Major outer membrane lipoprotein Lpp (lpp) in Escherichia coli [P69776]

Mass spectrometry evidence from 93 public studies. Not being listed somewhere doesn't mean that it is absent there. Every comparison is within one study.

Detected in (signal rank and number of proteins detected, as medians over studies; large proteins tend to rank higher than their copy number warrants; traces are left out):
  cultured cells (Escherichia coli with Piromyces finnis): rank 74 of 1600 (1 study)
  cultured cells (Escherichia coli with Escherichia phage hildybeyeler): rank 120 of 2400 (1 study)
  biofilm: rank 110 of 2100 (2 studies, 67 to 160)
  adhered cells: rank 110 of 1000 (1 study)
  cultured cells: rank 190 of 1600 (68 studies, middle half 46 to 380)
  cultured cells (Escherichia coli with Escherichia virus T7): rank 270 of 2700 (1 study)
  cultured cells (Escherichia coli with Eggerthella lenta): rank 500 of 1300 (1 study)
  SNU-C5 cells (Homo sapiens with Escherichia coli): rank 1700 of 9100 (1 study)

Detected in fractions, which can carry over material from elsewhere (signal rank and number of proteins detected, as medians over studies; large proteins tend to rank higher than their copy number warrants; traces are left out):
  cultured cells, membrane vesicles, gradient fraction 8: rank 1 of 2000 (1 study)
  cultured cells, membrane vesicles, gradient fraction 11: rank 1 of 1900 (1 study)
  cultured cells, membrane vesicles: rank 1 of 1500 (1 study)
  cultured cells, membrane vesicles, gradient fraction 10: rank 1 of 1100 (1 study)
  cultured cells, membrane vesicles, gradient fraction 7: rank 2 of 2000 (1 study)
  cultured cells, insoluble fraction: rank 3 of 1900 (3 studies, 1 to 150)
  cultured cells, membrane vesicles, gradient fraction 6: rank 11 of 2000 (1 study)
  cultured cells, outer membrane vesicles: rank 5 of 210 (1 study)
  cultured cells, protein aggregates: rank 27 of 2400 (1 study)
  cultured cells, membranes: rank 24 of 1600 (2 studies, 2 to 45)
  cultured cells, inclusion bodies: rank 32 of 1100 (1 study)
  cultured cells, OOPS interphase: rank 34 of 1100 (1 study)
  cultured cells, extracellular vesicles: rank 28 of 660 (2 studies, 6 to 49)
  cultured cells, biomineralized gold nanoparticles: rank 23 of 230 (1 study)
  cultured cells, cell surface: rank 49 of 700 (1 study)
  cultured cells, outer membrane: rank 52 of 400 (1 study)
  cultured cells, ribosomes: rank 70 of 460 (2 studies, 55 to 85)
  cultured cells, soluble high molecular weight fraction: rank 140 of 1800 (1 study)
  colony biofilm, outer membrane and extracellular matrix: rank 85 of 610 (1 study)
  cultured cells, Tris/SDS-soluble fraction: rank 120 of 650 (1 study)
  cultured cells, 50S ribosomal particles: rank 180 of 860 (1 study)
  cultured cells, soluble fraction: rank 340 of 2100 (1 study)
  culture medium (Escherichia phage lambda with Escherichia coli): rank 410 of 1500 (1 study)

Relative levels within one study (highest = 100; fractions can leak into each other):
  fractions of cultured cells: membrane vesicles, gradient fraction 10 100, membrane vesicles 97, membrane vesicles, gradient fraction 8 77, membrane vesicles, gradient fraction 11 57, down to membrane vesicles, gradient fraction 2 4
  fractions of cultured cells: Tris/SDS-soluble fraction 100

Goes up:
  PDMS 1:80 vs PDMS 1:5 surface, in Escherichia coli K-12 cells adhered for 3 h to polydimethylsiloxane (PDMS) surfaces: 2.5-fold (n=4)
  editing-deficient IleRS vs wild-type IleRS, both with clpB deletion and valine added, in Escherichia coli K-12 cells: 1.6-fold (n=4)
  norvaline added vs no addition, editing-deficient IleRS, in Escherichia coli K-12 cells: 1.6-fold (n=4)
  periplasmic hGH production (DsbA signal peptide) vs empty vector, in Escherichia coli W3110 Δrha cells carrying a rhamnose-inducible expression vector, grown in LB: 2.9-fold (n=3)
  nanopillar surface NW-850-5 vs smooth titanium control surface, in Escherichia coli K12 cells recovered from titanium discs after 24 h: 1.3-fold (n=3)
  90 min outgrowth vs stationary phase (0 min), in Escherichia coli K-12 cells growing in LB: 1.7-fold (n=2)
  RNase digestion vs no RNase, in OOPS interphase (protein-RNA adducts) from UV-cross-linked Escherichia coli cells: 6.3-fold (n=4)
  hfq deletion vs wild type, in Escherichia coli K-12 MG1655 cells grown in Gutnick minimal medium and nitrogen-starved for 24 h: 1.5-fold (n=3)
  lyophilized vs flash-frozen cell pellets before bead-beating, in cultured Escherichia coli K-12 MG1655 cells grown in LB broth: 91-fold (n=5)
  0.05 mM IPTG vs no IPTG, phaB plasmid, in engineered E. coli strain MX203 cultures: 1.8-fold (n=3)
  EPEC-0 infection (2 h) vs uninfected, in human SNU-C5 colorectal cancer cells: 13-fold (n=2)
  EPEC-1 infection (2 h) vs uninfected, in human SNU-C5 colorectal cancer cells: 62-fold (n=2)
  EPEC-2 infection (2 h) vs uninfected, in human SNU-C5 colorectal cancer cells: 47-fold (n=2)
  EPEC-1 TirAA infection (2 h) vs uninfected, in human SNU-C5 colorectal cancer cells: 62-fold (n=2)

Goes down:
  20S particles vs 30S particles, both in rneΔMTS strain, in 20S particles from sucrose gradients of Escherichia coli K-12 cells vs 30S ribosomal particles from sucrose gradients of Escherichia coli K-12 cells: 3.9-fold (n=3)
  nitroxoline-resistant mutant M1 vs wild type, in Escherichia coli ATCC 25922 grown to early stationary phase in Mueller-Hinton broth: 1.6-fold (n=4)
  nitroxoline-resistant mutant M10 vs wild type, in Escherichia coli ATCC 25922 grown to early stationary phase in Mueller-Hinton broth: 1.7-fold (n=4)

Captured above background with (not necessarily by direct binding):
  SecY-SPA pull-down vs control pull-down, in anti-FLAG pull-downs of peptidisc-reconstituted membrane proteome from Escherichia coli K-12 cells: 2.1-fold (n=3)
  XP probe pull-down vs DMSO without probe, in avidin pull-downs from Escherichia coli K12 cells: 2.2-fold (n=4)
  HRP-coated E. coli phagosome labeling vs unlabeled E. coli control, in phagosome lumen proximity-labeling pull-downs from immortalized mouse bone marrow-derived macrophages: quantified only in HRP E. coli (n=3)

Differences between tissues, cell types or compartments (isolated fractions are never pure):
  Tris/SDS-soluble fraction vs Tris-soluble fraction, in Escherichia coli K-12 MG1655 cells grown in LB to early stationary phase: quantified only in SDS-soluble (n=3)
  outer membrane vesicles vs parent whole bacteria, in Escherichia coli cultured cells: 68-fold higher (n=3)